== Cavia porcellus PSMB1 Proteasome subunit beta ==

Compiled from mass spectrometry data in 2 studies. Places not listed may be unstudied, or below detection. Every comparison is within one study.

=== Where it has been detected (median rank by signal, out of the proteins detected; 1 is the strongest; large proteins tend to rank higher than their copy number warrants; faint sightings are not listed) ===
choroid: rank 680 of 6700 (1 study)
retina: rank 760 of 6600 (1 study)
sclera: rank 1100 of 6100 (1 study)
cochlea: rank 820 of 1300 (1 study)